**Negative-mode metabolites of colonic mucosa from unstressed mice colonized after germ-free rearing (rows 1–149 of 298)**

These adult male C57BL/6J mice were born and kept germ-free until weaning, then moved to standard cages containing used bedding from conventional mice so that they acquired a gut microbiota. Colonic mucosal scrapings from unstressed animals were analysed by reversed-phase LC-MS in negative ion mode.

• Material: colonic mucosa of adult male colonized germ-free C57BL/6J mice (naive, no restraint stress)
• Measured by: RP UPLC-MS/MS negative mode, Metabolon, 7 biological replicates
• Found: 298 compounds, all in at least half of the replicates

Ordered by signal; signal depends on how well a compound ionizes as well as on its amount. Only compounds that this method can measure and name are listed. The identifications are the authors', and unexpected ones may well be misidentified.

1. Oleic acid or Vaccenic acid
2. Linoleic acid
3. Palmitic acid
4. Stearic acid
5. FA 20:3
6. Arachidonic acid
7. Palmitoleic acid
8. DHA
9. MG 18:1
10. MG 18:2
11. LPS 18:0 (tentative)
12. FA 20:2
13. Malic acid
14. FA 22:4
15. Myristic acid
16. MG 20:3
17. Taurine
18. MG 20:4
19. FA 18:3
20. FA 22:5
21. FA 20:1
22. MG 16:0
23. FA 17:0
24. Pentadecanoic acid
25. LPG 16:0 (tentative)
26. Hypoxanthine
27. EPA
28. FA 17:1
29. Citric acid
30. MG 16:1 (tentative)
31. Inosine
32. Deoxycholic acid
33. LPI 18:0
34. LPE 18:0 (tentative)
35. FA 22:3 (tentative)
36. LPC 16:0 (tentative)
37. FA 20:0
38. FA 19:1
39. FA 22:1
40. Dehydroascorbic acid
41. LPI 16:0
42. LPS 18:1
43. beta-Muricholic acid
44. Uridine
45. 10-Hydroxystearic acid
46. Behenic acid (tentative)
47. FA 12:0
48. FA 22:2
49. Histidine
50. FA 24:6
51. Phosphoethanolamine
52. Nonadecanoic acid
53. Valine
54. MG 20:3 (tentative): found in 6 of 7
55. Cholic acid
56. FA 15:0
57. FA 14:1
58. 2-Hydroxypalmitic acid
59. Sulfate (tentative)
60. FA 16:2
61. Pyroglutamic acid
62. Taurocholic acid
63. MG 18:3
64. Hexose diphosphate
65. MG 14:0
66. MG 22:6
67. LPG 18:0
68. Sedoheptulose 7-phosphate
69. 2-Hydroxynervonic acid (tentative)
70. LPG 18:2 (tentative)
71. 2-Hydroxybehenic acid
72. LPG 18:1 (tentative)
73. LPI 18:1
74. Tauromuricholic acid
75. 2-Hydroxystearic acid
76. Nervonic acid (tentative)
77. 13-HODE or 9-HODE
78. Uric acid
79. LPI 20:4 (tentative)
80. UMP
81. 2-Hydroxyarachidic acid (tentative)
82. Guanosine
83. MG 17:1 (tentative)
84. FA 10:0
85. Aconitic acid
86. Linoleoyl ethanolamide
87. 3-Phenylpropanoic acid
88. LPS 16:0 (tentative)
89. FA 12:1
90. MG 20:5 (tentative)
91. Oxalic acid
92. Pyrraline
93. Glycerol
94. 3-(3-Hydroxyphenyl)propionic acid
95. Ursocholic acid: found in 6 of 7
96. MG 15:0
97. Phenol sulfate
98. Butyric acid or Isobutyric acid
99. 7-Ketodeoxycholic acid
100. Tartronic acid
101. ADP-ribose
102. 1,5-Anhydroglucitol
103. N-Acetylthreonine
104. UDP-glucuronic acid
105. Adenylosuccinic acid
106. N-Acetyltaurine
107. Stearidonic acid
108. Palmitoyl ethanolamide
109. FAD
110. LPC 16:1 (tentative)
111. 5-Hydroxytryptophol
112. 3-Hydroxyoleic acid (tentative)
113. LPA 16:0
114. CoA-glutathione (tentative)
115. N-Acetylmethionine
116. LPI 18:2 (tentative)
117. Undecanoic acid
118. FA 19:0
119. N6-Succinyladenosine
120. Octadecenedioic acid
121. 3-Dehydrodeoxycholic acid
122. Lithocholic acid
123. 12-Ketolithocholic acid
124. LPA 18:0
125. FA 8:0
126. Enterolactone
127. FA 14:2 (tentative)
128. MG 22:6 (tentative)
129. 4-Pyridoxic acid
130. 3-(3-Hydroxyphenyl)propionic acid sulfate
131. Hippuric acid
132. alpha-Muricholic acid
133. Benzoic acid
134. 3'-AMP
135. Azelaic acid
136. Pseudouridine
137. 12,13-DiHOME
138. 16-Hydroxypalmitic acid
139. AMP
140. LPS 18:2 (tentative)
141. Cholic acid sulfate
142. Taurodeoxycholic acid
143. Catechol sulfate
144. 3-Hydroxyhexanoic acid
145. 3-Phosphoglyceric acid
146. 2-Aminophenol sulfate
147. MG 17:0
148. Indoxyl sulfate
149. N-delta-Acetylornithine

The profile resembles conventional mucosa, with free fatty acids on top and microbial products such as deoxycholic acid, enterolactone and equol detected, showing that colonization restored bacterial bile acid and polyphenol metabolism.